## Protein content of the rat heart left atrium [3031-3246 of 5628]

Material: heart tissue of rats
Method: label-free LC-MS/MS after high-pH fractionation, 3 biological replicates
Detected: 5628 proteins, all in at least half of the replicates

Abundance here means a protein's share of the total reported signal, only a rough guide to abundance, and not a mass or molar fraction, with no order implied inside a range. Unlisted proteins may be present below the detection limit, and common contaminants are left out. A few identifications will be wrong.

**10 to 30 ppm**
gene_name	protein_name
Abcc4	ATP-binding cassette, subfamily C (CFTR/MRP), member 4
Abcd3	ATP-binding cassette sub-family D member 3
Adcy6	adenylate cyclase 6
Adpgk	ADP-dependent glucokinase
Adss	adenylosuccinate synthase
Ahsp	alpha hemoglobin stabilizing protein
Alg2	ALG2, alpha-1,3/1,6-mannosyltransferase
Amacr	alpha-methylacyl-CoA racemase
Aox1	aldehyde oxidase 1
Apom	apolipoprotein M
Apon	apolipoprotein N
Arglu1	Arginine and glutamate-rich protein 1
Arhgef17	Rho guanine nucleotide exchange factor (GEF) 17
Arhgef18	rho/rac guanine nucleotide exchange factor (GEF) 18
Arl2	ADP-ribosylation factor-like 2
Armcx3	Armadillo repeat-containing X-linked protein 3
Aspscr1	alveolar soft part sarcoma chromosome region, candidate 1 (human)
Atp2b4	Plasma membrane calcium-transporting ATPase 4
Babam1	BRISC and BRCA1-A complex member 1
Brk1	BRICK1, SCAR/WAVE actin-nucleating complex subunit
C1qa	Complement C1q subcomponent subunit A
C1qb	complement component 1, q subcomponent, B chain
Cacnb2	calcium channel, voltage-dependent, beta 2 subunit
Cbr3	Carbonyl reductase [NADPH] 3
Ccpg1	cell cycle progression 1
Cdc37l1	Hsp90 co-chaperone Cdc37-like 1
Cdk5rap3	CDK5 regulatory subunit associated protein 3
Chmp5	Charged multivesicular body protein 5
Chrm2	Muscarinic acetylcholine receptor M2
Ciao1	cytosolic iron-sulfur assembly component 1
Clic3	chloride intracellular channel 3
Cmpk2	cytidine monophosphate (UMP-CMP) kinase 2, mitochondrial
Cnpy4	canopy FGF signaling regulator 4
Cog7	component of oligomeric golgi complex 7
Commd10	COMM domain containing 10
Coq8b	Atypical kinase COQ8B, mitochondrial
Creld1	Protein disulfide isomerase Creld1
Crybg3	beta-gamma crystallin domain containing 3
Crym	crystallin, mu
Csnk2a2	casein kinase 2, alpha prime polypeptide
Cyp27a1	cytochrome P450, family 27, subfamily a, polypeptide 1
Dcp1a	decapping mRNA 1A
Ddx46	DEAD (Asp-Glu-Ala-Asp) box polypeptide 46
Ddx58	DEAD (Asp-Glu-Ala-Asp) box polypeptide 58
Dip2b	DIP2 disco-interacting protein 2 homolog B (Drosophila)
Dis3l2	DIS3-like 3-5 exoribonuclease 2
Dlgap4	discs, large (Drosophila) homolog-associated protein 4
Dmpk	dystrophia myotonica-protein kinase
Dock1	dedicator of cyto-kinesis 1
Dock9	dedicator of cytokinesis 9
Dpt	dermatopontin
Dpysl5	Dihydropyrimidinase-related protein 5
Eepd1	Endonuclease/exonuclease/phosphatase family domain-containing protein 1
Eif2b5	Translation initiation factor eIF2B subunit epsilon
Elac2	elaC ribonuclease Z 2
Elmo1	engulfment and cell motility 1
ENSRNOG00000017740	Uncharacterized protein
ENSRNOG00000046449	pro-neuropeptide Y-like
ENSRNOG00000048425	uncharacterized LOC691828
Entpd5	ectonucleoside triphosphate diphosphohydrolase 5
Evpl	envoplakin
Ewsr1	RNA-binding protein EWS-like
Exoc4	exocyst complex component 4
F10	coagulation factor X
F13b	coagulation factor XIII, B polypeptide
Faf1	Fas (TNFRSF6) associated factor 1
Fbl	fibrillarin
Fitm2	fat storage-inducing transmembrane protein 2
Gcat	glycine C-acetyltransferase (2-amino-3-ketobutyrate-coenzyme A ligase)
Ggh	Gamma-glutamyl hydrolase
Glrx2	Glutaredoxin-2, mitochondrial
Gnl1	guanine nucleotide binding protein-like 1
Golim4	golgi integral membrane protein 4
Gp1bb	glycoprotein Ib (platelet), beta polypeptide
Gp1bb	Platelet glycoprotein Ib beta chain
Gpc6	similar to Glypican-6 precursor
Gpt	Alanine aminotransferase 1
Gucy1a3	guanylate cyclase 1, soluble, alpha 3
Guk1	guanylate kinase 1
Gypc	Glycophorin-C
Hdhd3	haloacid dehalogenase-like hydrolase domain containing 3
Hectd4	HECT domain containing E3 ubiquitin protein ligase 4
Hspbp1	Hsp70-binding protein 1
Hypk	Huntingtin interacting protein K
Igbp1	Immunoglobulin-binding protein 1
Inpp5k	inositol polyphosphate-5-phosphatase K
Kank3	KN motif and ankyrin repeat domains 3
Lamtor5	late endosomal/lysosomal adaptor, MAPK and MTOR activator 5
Lhpp	phospholysine phosphohistidine inorganic pyrophosphate phosphatase
Lmod2	leiomodin 2 (cardiac)
Lsm4	LSM4 homolog, U6 small nuclear RNA associated (S. cerevisiae)
Lxn	Latexin
Lzts1	Leucine zipper putative tumor suppressor 1
Man2a1	Alpha-mannosidase 2
Mark2	MAP/microtubule affinity-regulating kinase 2
Mpv17	MpV17 mitochondrial inner membrane protein
Mrpl17	Large ribosomal subunit protein bL17m
Mrpl57	mitochondrial ribosomal protein 63
Mrps10	Small ribosomal subunit protein uS10m
Mrps18b	mitochondrial ribosomal protein S18B
Mrps24	mitochondrial ribosomal protein S24
Mrps33	mitochondrial ribosomal protein S33
Mt-nd1	NADH-ubiquinone oxidoreductase chain 1
Mta1	metastasis associated 1
Mtx3	metaxin 3
Naa35	N(alpha)-acetyltransferase 35, NatC auxiliary subunit
Nap1l5	Nucleosome assembly protein 1-like 5
Nars2	asparaginyl-tRNA synthetase 2 (mitochondrial)(putative)
Ncstn	Nicastrin
Ndufaf5	Arginine-hydroxylase NDUFAF5, mitochondrial
Nedd4l	neural precursor cell expressed, developmentally down-regulated 4-like, E3 ubiquitin protein ligase
Npc2	Niemann-Pick disease, type C2
Nudt13	nudix (nucleoside diphosphate linked moiety X)-type motif 13
Nudt15	nudix (nucleoside diphosphate linked moiety X)-type motif 15
Nudt19	nudix (nucleoside diphosphate linked moiety X)-type motif 19
Nup214	nucleoporin 214
Nup62	Nuclear pore glycoprotein p62
Nup85	Nuclear pore complex protein Nup85
Osbpl1a	oxysterol binding protein-like 1A
Osgepl1	tRNA N6-adenosine threonylcarbamoyltransferase, mitochondrial
Otud4	OTU deubiquitinase 4
Parp4	poly (ADP-ribose) polymerase family, member 4
Pbdc1	polysaccharide biosynthesis domain containing 1
Pcdh7	protocadherin 7
Pdcd10	programmed cell death 10
Pdk3	pyruvate dehydrogenase kinase, isozyme 3
Pdpk1	3-phosphoinositide-dependent protein kinase 1
Pepd	peptidase D
Pick1	protein interacting with PRKCA 1
Pigs	GPI-anchor transamidase component PIGS
Plekho2	pleckstrin homology domain containing, family O member 2
Pml	promyelocytic leukemia
Ppic	peptidylprolyl isomerase C
Ppm1k	Protein phosphatase Mn(2+)-dependent 1K
Ppm1l	protein phosphatase, Mg2+/Mn2+ dependent, 1L
Ppp1r1a	Protein phosphatase 1 regulatory subunit 1A
Pptc7	PTC7 protein phosphatase homolog (S. cerevisiae)
Prkcd	protein kinase C, delta
Prnp	prion protein
Prpf6	pre-mRNA processing factor 6
Prrc2a	proline-rich coiled-coil 2A
Prss3b	protease, serine, 3
Ptbp2	polypyrimidine tract binding protein 2
Ptpra	protein tyrosine phosphatase, receptor type, A
Ptrhd1	peptidyl-tRNA hydrolase domain containing 1
Rab3d	GTP-binding protein Rab-3D
Rabl6	RAB, member RAS oncogene family-like 6
Rad50	RAD50 homolog (S. cerevisiae)
Rasal2	RAS protein activator like 2
Rasip1	Ras interacting protein 1
Rbm38	RNA binding motif protein 38
Rcc1	regulator of chromosome condensation 1
Rcn3	Reticulocalbin-3
Rdh11	retinol dehydrogenase 11 (all-trans/9-cis/11-cis)
RGD1309995	similar to CG13957-PA
RGD1564138	similar to 60S ribosomal protein L29 (P23)
Rilp	Rab interacting lysosomal protein
Ripor2	Rho family-interacting cell polarization regulator 2
Rnmt	mRNA cap guanine-N(7) methyltransferase
Rufy3	RUN and FYVE domain containing 3
Samd9l	sterile alpha motif domain containing 9-like
Scrn3	secernin 3
Sec61b	Sec61 beta subunit
Sec62	SEC62 homolog (S. cerevisiae)
Shank3	SH3 and multiple ankyrin repeat domains 3
Slc20a2	Sodium-dependent phosphate transporter 2
Slc44a1	solute carrier family 44 (choline transporter), member 1
Smap2	small ArfGAP2
Smarca4	SWI/SNF related, matrix associated, actin dependent regulator of chromatin, subfamily a, member 4
Snx7	sorting nexin 7
Sorbs3	sorbin and SH3 domain containing 3
Sparcl1	SPARC-like 1 (hevin)
Src	Proto-oncogene tyrosine-protein kinase Src
Srsf10	serine/arginine-rich splicing factor 10
Srsf11	serine/arginine-rich splicing factor 11
Stk10	serine/threonine kinase 10
Stk3	serine/threonine kinase 3
Strip1	striatin interacting protein 1
Stx18	syntaxin 18
Stx5	syntaxin 5
Sult1a1	Sulfotransferase 1A1
Syap1	synapse associated protein 1
Syne2	Uncharacterized protein
Tbcc	tubulin folding cofactor C
Tbl1x	transducin (beta)-like 1 X-linked
Tdrkh	tudor and KH domain containing
Thnsl1	threonine synthase-like 1 (S. cerevisiae)
Thtpa	thiamine triphosphatase
Tmem119	transmembrane protein 119
Tmem201	transmembrane protein 201
Tmod1	tropomodulin 1
Tnik	TRAF2 and NCK interacting kinase
Top3b	topoisomerase (DNA) III beta
Tpmt	thiopurine S-methyltransferase
Trappc4	trafficking protein particle complex 4
Trip10	thyroid hormone receptor interactor 10
Trmt10c	tRNA methyltransferase 10 homolog C
Tstd3	thiosulfate sulfurtransferase (rhodanese)-like domain containing 3
Txnip	Thioredoxin-interacting protein
Ubfd1	ubiquitin family domain containing 1
Ubr3	ubiquitin protein ligase E3 component n-recognin 3
Usp28	Ubiquitin carboxyl-terminal hydrolase 28
Vbp1	von Hippel-Lindau binding protein 1
Vps11	vacuolar protein sorting 11 homolog (S. cerevisiae)
Vps16	vacuolar protein sorting 16 homolog (S. cerevisiae)
Vti1a	vesicle transport through interaction with t-SNAREs 1A
Wasl	Wiskott-Aldrich syndrome-like
Wdr13	WD repeat domain 13
Wdr24	WD repeat domain 24
Wdr26	WD repeat domain 26
Wdr37	WD repeat domain 37
Wdr48	WD repeat domain 48
Wdr7	WD repeat-containing protein 7
Wls	Protein wntless homolog
Zfr	zinc finger RNA binding protein
Zzef1	zinc finger, ZZ-type with EF hand domain 1